## Fkbp8, Peptidyl-prolyl cis-trans isomerase FKBP8 in Mus musculus (entries 1 to 186 of 373)

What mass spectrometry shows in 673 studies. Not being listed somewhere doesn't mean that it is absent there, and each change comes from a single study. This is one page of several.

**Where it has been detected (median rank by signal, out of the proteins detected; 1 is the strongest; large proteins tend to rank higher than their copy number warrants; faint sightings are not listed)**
NSC-34 cells: #330 of 6300 (1 study)
N9 microglia: #590 of 6300 (1 study)
cortical astrocytes: #670 of 6500 (1 study)
dentate gyrus: #610 of 4700 (1 study)
KPK cells: #540 of 3700 (1 study)
KP-1 cells: #550 of 3600 (1 study)
MIN6 cells: #950 of 8300 (1 study)
neural retina: #840 of 6200 (2 studies, 710 to 980)
dorsal root ganglion: #1000 of 7900 (3 studies, 680 to 1100)
intestinal epithelial cells: #960 of 7300 (1 study)
colon epithelium (Mus musculus with Citrobacter rodentium): #910 of 6300 (1 study)
macrophages: #880 of 5500 (2 studies, 800 to 950)
spinal cord macrophages: #1100 of 8400 (1 study)
fetal liver HSPCs: #760 of 3800 (1 study)
J774A.1 cells: #1000 of 5900 (1 study)
GT1-7 cells: #840 of 3700 (1 study)
kidney tubules: #1100 of 6100 (2 studies)
γδT17 cells: #1100 of 6100 (1 study)
IMG microglial cells: #1200 of 7700 (2 studies)
olfactory bulb: #1000 of 5200 (2 studies, 850 to 1200)
NCU10K cells: #840 of 3600 (1 study)
gastric epithelial cells: #940 of 4400 (1 study)
activated splenocytes: #1000 of 5000 (1 study)
leukemia stem cells: #1100 of 6100 (2 studies, 980 to 1300)
lymph node T cells: #1200 of 7000 (1 study)
Neuro-2a cells: #1200 of 6900 (3 studies, 910 to 1600)
cultured hippocampal neurons: #1000 of 4400 (1 study)
preCFU-E bone marrow progenitors: #1000 of 4400 (1 study)
frontal cortex: #1100 of 5400 (2 studies, 1000 to 1300)
induced regulatory T cells: #960 of 3800 (1 study)
cortical neurons (Mus musculus with West Nile virus): #1100 of 4800 (1 study)
hepatocytes: #1100 of 5300 (4 studies, 930 to 2100)
lung tumor: #1100 of 5000 (2 studies, 900 to 1400)
pluripotent stem cells: #1300 of 7000 (1 study)
BMA3.1A7 cells: #1200 of 5500 (1 study)
blastocyst: #1100 of 4400 (3 studies, 1100 to 1300)
mixed forebrain culture: #930 of 3300 (1 study)
small intestine epithelium: #1100 of 4200 (2 studies, 710 to 1400)
cytotoxic T cells: #1300 of 6600 (5 studies, 1100 to 1400)
B16-F10 cells: #1400 of 7400 (1 study)
hematopoietic progenitor cells: #1300 of 6600 (1 study)
cardiac outflow tract: #1300 of 6200 (1 study)
Y1 cells: #970 of 3400 (1 study)
MutuDC cells: #1300 of 6400 (1 study)
blood progenitor cells: #1500 of 8300 (1 study)
oocytes: #1000 of 3600 (5 studies, 800 to 1800)
thalamus: #1600 of 8800 (1 study)
T cells: #1300 of 6100 (3 studies, 1100 to 2700)
MEF cells: #1200 of 5100 (1 study)
MH22a cells: #1400 of 6300 (1 study)
spinal cord neural stem cells: #1300 of 5400 (1 study)
cortical neurons: #1200 of 4900 (9 studies, middle half 1100 to 1600)
retina: #970 of 3100 (15 studies, middle half 800 to 1100)
brainstem: #1200 of 5000 (2 studies, 1100 to 1400)
gonadal white adipocytes: #1500 of 7600 (1 study)
BV-2 cells: #1500 of 7100 (2 studies, 1400 to 1600)
naive CD4+ T cells: #1200 of 4200 (2 studies, 970 to 1300)
embryo head: #1500 of 7400 (1 study)
colon epithelial cells: #1200 of 4700 (5 studies, 970 to 1500)
forebrain excitatory neurons: #1200 of 4700 (1 study)
CD8+ T cells: #1500 of 6500 (14 studies, middle half 1100 to 1700)
RIL-175 cells: #810 of 1900 (1 study)
embryonic cerebral cortex: #1500 of 6200 (2 studies, 1300 to 1600)
Hoxb8-derived macrophages: #1400 of 5100 (2 studies, 1000 to 1700)
granulosa cells: #1100 of 3200 (1 study)
astrocytes: #1600 of 6800 (2 studies, 1200 to 2000)
Hoxb8-FL cells: #970 of 2600 (1 study)
T-cell blasts: #1200 of 4100 (1 study)
Th17 cells: #1300 of 4600 (2 studies)
adipose tissue: #1600 of 6500 (1 study)
preMegE bone marrow progenitors: #1300 of 4200 (1 study)
striatum: #1400 of 5100 (9 studies, middle half 1100 to 1700)
liver-recruited macrophages: #1400 of 4600 (1 study)
C2C12 cells: #1600 of 6100 (2 studies, 1300 to 1900)
embryonic stem cells: #1400 of 5000 (25 studies, middle half 1300 to 1800)
primary neurons: #2000 of 9200 (1 study)
cerebral cortex: #1400 of 4800 (14 studies, middle half 1300 to 2100)
pancreatic cancer organoids: #1500 of 5100 (1 study)
AML cells: #1600 of 5600 (1 study)
muscle stem cells: #1600 of 5900 (2 studies, 1400 to 1800)
round spermatids: #1600 of 6100 (2 studies, 1500 to 1800)
fibroblasts: #1700 of 6400 (2 studies, 1600 to 1800)
splenic red pulp macrophages: #1700 of 6400 (1 study)
embryo: #1600 of 5400 (2 studies, 1300 to 1900)
bEnd.3 cells: #1600 of 5300 (2 studies, 1400 to 1700)
bone marrow-derived macrophages: #1300 of 3600 (13 studies, middle half 1200 to 1800)
Hoxb8 progenitor cells: #1500 of 4800 (1 study)
osteoclasts: #1200 of 3400 (1 study)
natural killer cells: #1500 of 4600 (2 studies, 1300 to 1600)
hypothalamus: #1700 of 6200 (6 studies, 1300 to 4100)
Ba/F3 cells: #1500 of 4900 (3 studies, 1100 to 1800)
B16 cells: #1700 of 5600 (1 study)
bone marrow-derived dendritic cells: #1200 of 2900 (2 studies, 850 to 1500)
hippocampal CA pyramidal cell layer: #1400 of 3800 (1 study)
liver: #1500 of 4800 (81 studies, middle half 1300 to 1800)
peritoneal mast cells: #1500 of 4700 (1 study)
CD4+ T cells: #1900 of 7100 (7 studies, 1400 to 3800)
LLC cells: #1700 of 5500 (1 study)
activated T cells: #1100 of 2300 (1 study)
brain endothelial cells: #1500 of 4300 (5 studies, 1200 to 1600)
gastrocnemius muscle: #1500 of 4700 (2 studies, 540 to 2600)
late 1-cell embryo: #1600 of 5200 (2 studies, 1400 to 1800)
pulmonary artery smooth muscle cells: #1100 of 2200 (1 study)
intestinal organoids: #1600 of 4600 (3 studies, 1500 to 2000)
bone marrow pro/pre-B cells: #1500 of 4200 (1 study)
pancreatic cancer cells: #1900 of 7100 (1 study)
posterior presomitic mesoderm: #2000 of 7400 (1 study)
MII oocytes: #1700 of 5200 (2 studies, 1600 to 1800)
hippocampal neurons: #2000 of 7300 (2 studies, 1200 to 2700)
bone marrow: #1800 of 5700 (2 studies, 1400 to 2200)
skin fibroblasts: #1700 of 5400 (1 study)
ventral tegmental area: #1300 of 3200 (1 study)
thoracic aorta: #2100 of 7900 (1 study)
intestinal crypts: #1400 of 3800 (2 studies, 920 to 2000)
cerebellum: #1400 of 3600 (11 studies, middle half 1200 to 1800)
heart left ventricle: #1600 of 4600 (4 studies, 1400 to 2400)
blood myeloid cells: #1800 of 6000 (1 study)
hippocampus: #1600 of 4300 (38 studies, middle half 1300 to 2000)
diaphragm: #1900 of 6100 (1 study)
embryonic fibroblasts: #1700 of 5300 (24 studies, middle half 1500 to 2000)
late 2-cell embryo: #1800 of 5200 (2 studies, 1600 to 1900)
brain: #1700 of 5000 (40 studies, middle half 1400 to 2200)
thymus: #2200 of 7800 (3 studies, 1100 to 2500)
LM3 cells: #1800 of 5800 (1 study)
muscle satellite cells: #1300 of 2700 (1 study)
neural stem cells: #1600 of 4000 (3 studies, 1400 to 1700)
intestine: #2100 of 7600 (3 studies, 1600 to 3500)
retinal progenitor cells: #1700 of 4700 (1 study)
blood basophils: #1500 of 3700 (1 study)
AML12 cells: #1600 of 4100 (3 studies, 1400 to 2300)
cortex: #1600 of 4200 (3 studies, 1400 to 2000)
soleus muscle: #1700 of 5000 (2 studies, 530 to 3000)
MPC3 cells: #1300 of 2500 (1 study)
cecum: #1600 of 4200 (1 study)
spinal cord: #1400 of 3300 (4 studies, 1100 to 2100)
circle of Willis: #1600 of 4000 (1 study)
full-grown oocytes: #1600 of 3800 (2 studies, 1300 to 1800)
anterior presomitic mesoderm: #2200 of 7500 (1 study)
marginal zone B cells: #1800 of 4900 (1 study)
splenic marginal zone B cells: #1800 of 4900 (1 study)
activated B cells: #2200 of 7800 (2 studies, 1800 to 2700)
prefrontal cortex: #1900 of 5600 (4 studies, 1300 to 2100)
right ventricle: #1800 of 4900 (3 studies, 1600 to 3000)
cultured microglia: #2100 of 7000 (1 study)
lymph node fibroblastic reticular cells: #1300 of 2800 (1 study)
visceral adipose tissue: #2000 of 6300 (2 studies, 1800 to 2300)
tenocytes: #2000 of 6200 (1 study)
calvarial osteoblasts: #1800 of 4800 (1 study)
CLU177 cells: #1700 of 4100 (1 study)
cardiomyocytes: #2000 of 5800 (2 studies, 1900 to 2000)
nucleus accumbens: #1900 of 5400 (1 study)
subcutaneous white adipose tissue: #2200 of 6900 (2 studies, 1800 to 2500)
neocortex: #1900 of 5100 (1 study)
immortalized bone marrow-derived macrophages: #1700 of 4400 (5 studies, 1100 to 2900)
Th2 cells: #2200 of 7200 (2 studies, 2000 to 2500)
somites: #2300 of 7500 (1 study)
subcutaneous adipose tissue: #2100 of 6200 (2 studies, 1900 to 2200)
kidney glomerulus: #2500 of 8800 (1 study)
primary myoblasts: #1900 of 5000 (2 studies, 1400 to 2400)
corpus callosum: #1900 of 5100 (2 studies, 1200 to 2600)
liver endothelial cells: #1700 of 4100 (1 study)
neuroblastoma tumor: #2400 of 8200 (2 studies, 1900 to 2900)
ileum: #2100 of 6100 (1 study)
lung fibroblasts: #2300 of 7100 (1 study)
microglia: #2000 of 5600 (10 studies, middle half 1600 to 2500)
bone marrow monocytes: #1800 of 4100 (1 study)
left ventricle: #1900 of 4800 (5 studies, 1100 to 3000)
sciatic nerve: #2200 of 6400 (5 studies, 880 to 2600)
head: #2100 of 5800 (1 study)
cortical GFP-negative cells: #1700 of 3900 (2 studies, 1700 to 1800)
bone marrow-derived macrophages (Mus musculus with Mycobacterium avium): #1300 of 2100 (1 study)
liver sinusoidal endothelial cells: #2300 of 6500 (1 study)
spleen: #2300 of 6800 (10 studies, middle half 2100 to 2900)
activated CD4+ T cells: #1900 of 4600 (2 studies, 1600 to 2300)
epididymal white adipose tissue: #2100 of 5500 (4 studies, 1500 to 2900)
paw skin: #2300 of 6900 (2 studies, 2000 to 2700)
B cells: #2200 of 6000 (3 studies, 1800 to 2900)
immortalized macrophages: #1700 of 3400 (2 studies, 1300 to 2100)
peritoneal macrophages: #2300 of 6800 (1 study)
peritoneal exudate cells: #2000 of 4700 (1 study)
Hoxb8-derived neutrophils: #1800 of 3900 (1 study)
glomerulus: #1900 of 4200 (3 studies, 1800 to 2400)
spleen B cells: #2200 of 5900 (2 studies, 2100 to 2300)
monocytic MDSCs: #1200 of 1900 (1 study)
RAW264.7 cells: #2100 of 5100 (4 studies, 960 to 2500)
brown adipose tissue: #2000 of 4700 (7 studies, 720 to 2500)